# Intestinal fatty acids in mice with graft-versus-host disease compared with untransplanted mice

Mice were lethally irradiated and given bone marrow and T cells from a mismatched donor strain, which leads to graft-versus-host disease (GVHD), a T-cell attack on host tissues that severely affects the gut. Their intestinal tissue was compared with that of untreated mice by targeted GC-MS of short- and medium-chain free fatty acids. The comparison reflects irradiation and transplantation as well as GVHD itself.

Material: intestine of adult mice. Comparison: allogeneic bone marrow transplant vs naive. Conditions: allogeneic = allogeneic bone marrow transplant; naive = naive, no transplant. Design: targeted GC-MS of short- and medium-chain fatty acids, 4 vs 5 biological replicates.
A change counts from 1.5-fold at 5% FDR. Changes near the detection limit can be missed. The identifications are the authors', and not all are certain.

Of 18 compounds compared, none was higher and 12 lower in “allogeneic” than in “naive”.

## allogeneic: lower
  Hexanoic acid; 4.3×
  Octanoic acid; 3×
  Heptanoic acid; 3×
  Decanoic acid; 2.7×
  Myristic acid; 2.6×
  Isovaleric acid; 2.5×
  Valeric acid; 2.2×
  FA 9:0; 2.1×
  Palmitic acid; 1.9×
  Stearic acid; 1.8×
  Butyric acid; 1.6×
  Propionic acid; 1.5×

Most measured fatty acids are lower after allogeneic transplantation, from short-chain butyric, propionic and valeric acids to medium-chain hexanoic and octanoic acids and long-chain palmitic and stearic acids. Because the decrease spans chain lengths of both microbial and host origin, part of it may reflect epithelial injury and altered tissue composition rather than microbial metabolism alone.